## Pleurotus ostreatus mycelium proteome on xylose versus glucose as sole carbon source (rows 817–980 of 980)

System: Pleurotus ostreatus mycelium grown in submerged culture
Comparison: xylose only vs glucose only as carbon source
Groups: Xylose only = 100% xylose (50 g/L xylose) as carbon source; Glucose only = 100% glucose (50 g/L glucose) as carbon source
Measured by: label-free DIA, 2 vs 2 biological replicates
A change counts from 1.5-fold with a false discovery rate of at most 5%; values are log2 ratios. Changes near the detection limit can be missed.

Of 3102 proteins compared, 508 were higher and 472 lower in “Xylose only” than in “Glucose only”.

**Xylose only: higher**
PLEOSDRAFT_1078511 (AB hydrolase-1 domain-containing protein): +0.7, 2/2 agree; PLEOSDRAFT_1091773 (Cyclase): +0.7, 2/2 agree; PLEOSDRAFT_1014657 (2,5-diamino-6-ribosylamino-4(3H)-pyrimidinone 5'-phosphate reductase): +0.7, 2/2 agree; PLEOSDRAFT_1055083 (Sm protein F): +0.7, 2/2 agree; PLEOSDRAFT_1075590 (Aldo_ket_red domain-containing protein): +0.7, 2/2 agree; PLEOSDRAFT_1111972 (Thioredoxin domain-containing protein): +0.7, 2/2 agree; PLEOSDRAFT_1090538 (ATP synthase subunit g, mitochondrial): +0.7, 2/2 agree; PLEOSDRAFT_1087624 (M20_dimer domain-containing protein): +0.7, 2/2 agree; PLEOSDRAFT_1093010 (PPM-type phosphatase domain-containing protein): +0.7, 2/2 agree; PLEOSDRAFT_1058708 (Abhydrolase_3 domain-containing protein): +0.7, 2/2 agree; PLEOSDRAFT_1093093 (PKS_ER domain-containing protein): +0.7, 2/2 agree; PLEOSDRAFT_1046581 (Peptidase A1 domain-containing protein): +0.7, 2/2 agree; QCR8 (Cytochrome b-c1 complex subunit 8): +0.7, 2/2 agree; BNA5 (Kynureninase): +0.7, 2/2 agree; PLEOSDRAFT_62304 (Protein transport protein SEC31): +0.7, 2/2 agree; PLEOSDRAFT_53288 (Isochorismatase domain-containing protein): +0.7, 2/2 agree.
PLEOSDRAFT_1008602 (Actin-like protein arp5): +0.7, 2/2 agree; PLEOSDRAFT_1079606 (Glycoside hydrolase family 16 protein): +0.7, 2/2 agree; PLEOSDRAFT_1069543 (ADK_lid domain-containing protein): +0.7, 2/2 agree; PLEOSDRAFT_1102329 (NADH-cytochrome b5 reductase): +0.7, 2/2 agree; ADI1 (Acireductone dioxygenase): +0.7, 2/2 agree; PLEOSDRAFT_1032418 (Endonuclease): +0.7, 2/2 agree; PLEOSDRAFT_1105321 (Actin binding protein): +0.7, 2/2 agree; GET3: +0.7, 2/2 agree; PLEOSDRAFT_1089490 (ADP-ribosylation factor 6): +0.7, 2/2 agree; PLEOSDRAFT_1083882 (La-related protein 6): +0.7, 2/2 agree; PLEOSDRAFT_1102666 (Peptidase_S9 domain-containing protein): +0.7, 2/2 agree; PLEOSDRAFT_62129 (Phosphoglycerate mutase-like protein): +0.7, 2/2 agree; SDH2 (Succinate dehydrogenase [ubiquinone] iron-sulfur subunit, mitochondrial): +0.7, 2/2 agree; PLEOSDRAFT_1039215 (MPN domain-containing protein): +0.7, 2/2 agree; PLEOSDRAFT_1052256 (S-adenosylmethionine synthase): +0.7, 2/2 agree; PLEOSDRAFT_42813 (Acetolactate synthase): +0.7, 2/2 agree.
PLEOSDRAFT_167152 (Uncharacterized protein): +0.7, 2/2 agree; PLEOSDRAFT_53109 (DNA_mis_repair domain-containing protein): +0.7, 2/2 agree; PLEOSDRAFT_1087703 (AN1-type domain-containing protein): +0.7, 2/2 agree; PLEOSDRAFT_1090372 (ATP-dependent RNA helicase DBP2): +0.7, 2/2 agree; PLEOSDRAFT_1093556 (Heat shock protein 70): +0.7, 2/2 agree; HCR1 (Eukaryotic translation initiation factor 3 subunit J): +0.7, 2/2 agree; ADK1 (Adenylate kinase): +0.7, 2/2 agree; NDUFS3 (NDUFS3, NADH-ubiquinone oxidoreductase 30.4 kDa subunit): +0.7, 2/2 agree; PLEOSDRAFT_50479 (Eukaryotic translation initiation factor 3 subunit F): +0.7, 2/2 agree; PLEOSDRAFT_1111687 (Riboflavin synthase): +0.7, 2/2 agree; PLEOSDRAFT_1112872 (Threonine dehydratase): +0.7, 2/2 agree; PLEOSDRAFT_1052030 (SUI1 domain-containing protein): +0.7, 2/2 agree; PLEOSDRAFT_1090836 (Synaptobrevin homolog YKT6): +0.7, 2/2 agree; PLEOSDRAFT_1063885 (AA_TRNA_LIGASE_II domain-containing protein): +0.7, 2/2 agree; PLEOSDRAFT_1044936 (Prohibitin): +0.6, 2/2 agree; PLEOSDRAFT_1060777 (Fe2OG dioxygenase domain-containing protein): +0.6, 2/2 agree.
PLEOSDRAFT_26417 (Thymidylate synthase): +0.6, 2/2 agree; PLEOSDRAFT_1101897 (AB hydrolase-1 domain-containing protein): +0.6, 2/2 agree; PLEOSDRAFT_185889 (Proteasome subunit alpha type): +0.6, 2/2 agree; PLEOSDRAFT_1113316 (Hypoxanthine-guanine phosphoribosyltransferase): +0.6, 2/2 agree; PLEOSDRAFT_1046650 (Obg-like ATPase 1): +0.6, 2/2 agree; PLEOSDRAFT_173713 (Ubiquitinyl hydrolase 1): +0.6, 2/2 agree; PLEOSDRAFT_29106 (Glucoamylase): +0.6, 2/2 agree; PLEOSDRAFT_153272 (DNA helicase): +0.6, 2/2 agree; PLEOSDRAFT_52726 (Ubiquitinyl hydrolase 1): +0.6, 2/2 agree; PLEOSDRAFT_1062388 (Oxysterol-binding protein): +0.6, 2/2 agree; PLEOSDRAFT_32357 (SnoaL-like domain-containing protein): +0.6, 2/2 agree; PLEOSDRAFT_1050150 (PLAC8-domain-containing protein): +0.6, 2/2 agree; PLEOSDRAFT_1055766 (40S ribosomal protein S12): +0.6, 2/2 agree; PLEOSDRAFT_40394 (Guanylate kinase): +0.6, 2/2 agree; PLEOSDRAFT_1052049 (Aspartate aminotransferase): +0.6, 2/2 agree; PLEOSDRAFT_172622 (ER membrane protein complex subunit 2): +0.6, 2/2 agree.
QCR7 (Cytochrome b-c1 complex subunit 7): +0.6, 2/2 agree; PLEOSDRAFT_1089449 (SER_THR_PHOSPHATASE domain-containing protein): +0.6, 2/2 agree; PLEOSDRAFT_53382 (Peptidyl-prolyl cis-trans isomerase): +0.6, 2/2 agree; PLEOSDRAFT_1050332 (Ribosomal protein S8): +0.6, 2/2 agree; PLEOSDRAFT_1045903 (Peptidase_S24 domain-containing protein): +0.6, 2/2 agree; PLEOSDRAFT_1057387 (Transmembrane proteins 14C-domain-containing protein): +0.6, 2/2 agree; PLEOSDRAFT_1090677 (Inosine-5'-monophosphate dehydrogenase): +0.6, 2/2 agree; PLEOSDRAFT_1091212 (BPL/LPL catalytic domain-containing protein): +0.6, 2/2 agree; PLEOSDRAFT_1080037 (PLC-like phosphodiesterase): +0.6, 2/2 agree; PLEOSDRAFT_1069313 (Cyclin-dependent kinases regulatory subunit): +0.6, 2/2 agree; PLEOSDRAFT_31445 (Aldo_ket_red domain-containing protein): +0.6, 2/2 agree; PLEOSDRAFT_1091679 (GAE domain-containing protein): +0.6, 2/2 agree; PLEOSDRAFT_1110544 (Pyruvate carboxyltransferase domain-containing protein): +0.6, 2/2 agree; PLEOSDRAFT_52752 (Adenylosuccinate lyase): +0.6, 2/2 agree; PLEOSDRAFT_1012168 (Peptidase_M48 domain-containing protein): +0.6, 2/2 agree; PLEOSDRAFT_32314 (HpcH_HpaI domain-containing protein): +0.6, 2/2 agree.
PLEOSDRAFT_49423 (Mannan endo-1,4-beta-mannosidase): +0.6, 2/2 agree; PLEOSDRAFT_1108467 (GMC oxidoreductase): +0.6, 2/2 agree; PLEOSDRAFT_1041927 (CoA_binding domain-containing protein): +0.6, 2/2 agree; PLEOSDRAFT_1050747 (Dipeptidyl-peptidase V): +0.6, 2/2 agree; PLEOSDRAFT_1065218 (Queuosine salvage protein): +0.6, 2/2 agree; PLEOSDRAFT_1087906 (Actin): +0.6, 2/2 agree; PLEOSDRAFT_1058948 (50S ribosomal protein L36): +0.6, 2/2 agree; PLEOSDRAFT_1060521 (Complex1_LYR_dom domain-containing protein): +0.6, 2/2 agree; PLEOSDRAFT_1040572 (Autophagy_act_C domain-containing protein): +0.6, 2/2 agree; PLEOSDRAFT_1065319 (NTP_transferase domain-containing protein): +0.6, 2/2 agree; PLEOSDRAFT_1066801 (Dihydroxy-acid dehydratase): +0.6, 2/2 agree; PLEOSDRAFT_1075548 (RNA-binding domain-containing protein): +0.6, 2/2 agree; PLEOSDRAFT_1039188 (Protein transport protein SEC22): +0.6, 2/2 agree; PLEOSDRAFT_1081184 (Aldehyde dehydrogenase): +0.6, 2/2 agree; PLEOSDRAFT_1083150 (PUB domain-containing protein): +0.6, 2/2 agree.

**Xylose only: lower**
PLEOSDRAFT_1097411 (Non-specific serine/threonine protein kinase): -0.7, 2/2 agree; PLEOSDRAFT_186159 (60S ribosomal protein L24): -0.7, 2/2 agree; PLEOSDRAFT_163326 (Secreted protein): -0.7, 2/2 agree; PLEOSDRAFT_1035282 (alpha-1,2-Mannosidase): -0.7, 2/2 agree; PLEOSDRAFT_1089566 (Zn(2)-C6 fungal-type domain-containing protein): -0.7, 2/2 agree; PLEOSDRAFT_1094950 (Bestrophin, RFP-TM, chloride channel-domain-containing protein): -0.7, 2/2 agree; PLEOSDRAFT_1104326 (Carboxypeptidase): -0.7, 2/2 agree; PLEOSDRAFT_1112309 (N-acetylated-alpha-linked acidic dipeptidase 2): -0.7, 2/2 agree; PLEOSDRAFT_1111249 (SNF2-family ATP dependent chromatin remodeling factor snf21): -0.7, 2/2 agree; PLEOSDRAFT_160448 (Pyruvate decarboxylase): -0.6, 2/2 agree; PLEOSDRAFT_1026709 (BHLH domain-containing protein): -0.6, 2/2 agree; PLEOSDRAFT_1067385 (Ras-related protein Rap-1b): -0.6, 2/2 agree; PLEOSDRAFT_1092141 (Nudix hydrolase domain-containing protein): -0.6, 2/2 agree; PLEOSDRAFT_1114726 (Non-specific serine/threonine protein kinase): -0.6, 2/2 agree; PLEOSDRAFT_1083263 (DNA damage-inducible protein 1): -0.6, 2/2 agree; PLEOSDRAFT_1089208 (Peptidase S59 domain-containing protein): -0.6, 2/2 agree; PLEOSDRAFT_1062090 (2-deoxy-D-gluconate 3-dehydrogenase): -0.6, 2/2 agree; PLEOSDRAFT_1113012 (Pinin_SDK_memA domain-containing protein): -0.6, 2/2 agree; PLEOSDRAFT_1057954 (PAS domain-containing protein): -0.6, 2/2 agree; PLEOSDRAFT_1040515 (Conserved oligomeric Golgi complex subunit 3): -0.6, 2/2 agree; PLEOSDRAFT_1040697 (Glycoside hydrolase family 92 protein): -0.6, 2/2 agree; PLEOSDRAFT_1077025 (FK506-binding protein): -0.6, 2/2 agree; PLEOSDRAFT_1067647 (DUF1692-domain-containing protein): -0.6, 2/2 agree; PLEOSDRAFT_44554 (Piwi-domain-containing protein): -0.6, 2/2 agree; PLEOSDRAFT_1113860 (Ribosomal_S10 domain-containing protein): -0.6, 2/2 agree.
PLEOSDRAFT_1078201 (Fe2OG dioxygenase domain-containing protein): -0.6, 2/2 agree; PLEOSDRAFT_1087889 (Autophagy-related protein): -0.6, 2/2 agree; PLEOSDRAFT_1047285 (PH domain-containing protein): -0.6, 2/2 agree; PLEOSDRAFT_30007 (Dsl1_C domain-containing protein): -0.6, 2/2 agree; PLEOSDRAFT_159928 (Mitochondrial carrier): -0.6, 2/2 agree; PLEOSDRAFT_1110359 (GTP-binding protein): -0.6, 2/2 agree; PLEOSDRAFT_1034736 (PCI domain-containing protein): -0.6, 2/2 agree; PLEOSDRAFT_1089506 (RRM domain-containing protein): -0.6, 2/2 agree; PLEOSDRAFT_1074782 (Cytochrome P450): -0.6, 2/2 agree; PLEOSDRAFT_1062771 (AP-2 complex subunit alpha): -0.6, 2/2 agree; PLEOSDRAFT_1088171 (CHCH domain-containing protein): -0.6, 2/2 agree; PLEOSDRAFT_60836 (MHD domain-containing protein): -0.6, 2/2 agree; PLEOSDRAFT_1036786 (H/ACA ribonucleoprotein complex subunit CBF5): -0.6, 2/2 agree; PLEOSDRAFT_42702 (PlsC domain-containing protein): -0.6, 2/2 agree; PLEOSDRAFT_1025185 (Type VI secretion system baseplate subunit TssF): -0.6, 2/2 agree; PLEOSDRAFT_1064420 (1-acyl-sn-glycerol-3-phosphate acyltransferase): -0.6, 2/2 agree; PLEOSDRAFT_1062951 (CN hydrolase domain-containing protein): -0.6, 2/2 agree; PLEOSDRAFT_1043789 (Sorting nexin MVP1): -0.6, 2/2 agree; PLEOSDRAFT_1112109 (PfkB domain-containing protein): -0.6, 2/2 agree; PLEOSDRAFT_1066677 (Dipeptidyl-peptidase V): -0.6, 2/2 agree; PLEOSDRAFT_1078273 (RRM domain-containing protein): -0.6, 2/2 agree; PLEOSDRAFT_1053876 (60S ribosomal protein L16): -0.6, 2/2 agree; PLEOSDRAFT_1033138 (AB hydrolase-1 domain-containing protein): -0.6, 2/2 agree; PLEOSDRAFT_1054864 (Metallophos domain-containing protein): -0.6, 2/2 agree; PLEOSDRAFT_1058188 (DUF323 domain-containing protein): -0.6, 2/2 agree.
PLEOSDRAFT_1056440 (Palmitoyl-protein thioesterase 1): -0.6, 2/2 agree; PLEOSDRAFT_48867 (Pre-mRNA-splicing factor clf1): -0.6, 2/2 agree; PLEOSDRAFT_1089622 (W2 domain-containing protein): -0.6, 2/2 agree; PLEOSDRAFT_48641 (N2227 domain-containing protein): -0.6, 2/2 agree; PLEOSDRAFT_152575 (SEC7 domain-containing protein): -0.6, 2/2 agree; PLEOSDRAFT_1103521 (Calcium channel YVC1): -0.6, 2/2 agree; PLEOSDRAFT_52207 (SPX domain-containing protein): -0.6, 2/2 agree; PLEOSDRAFT_61029 (Translation initiation factor eIF4e): -0.6, 2/2 agree; PLEOSDRAFT_1070466 (40S ribosomal protein S19): -0.6, 2/2 agree; PLEOSDRAFT_1074572 (Acylaminoacyl-peptidase): -0.6, 2/2 agree; PLEOSDRAFT_1112721 (DUF4097 domain-containing protein): -0.6, 2/2 agree; PLEOSDRAFT_1112326 (GCV_T_C domain-containing protein): -0.6, 2/2 agree; PLEOSDRAFT_1048577 (Histone H2A): -0.6, 2/2 agree; PLEOSDRAFT_42379 (Phospholipid scramblase): -0.6, 2/2 agree; PLEOSDRAFT_1110350 (YTH domain-containing protein): -0.6, 2/2 agree; PLEOSDRAFT_1094987 (TPR_REGION domain-containing protein): -0.6, 2/2 agree; PLEOSDRAFT_1073801 (TPR_REGION domain-containing protein): -0.6, 2/2 agree; PLEOSDRAFT_1111350 (Chitinase): -0.6, 2/2 agree; PLEOSDRAFT_1111667 (DUF605-domain-containing protein): -0.6, 2/2 agree.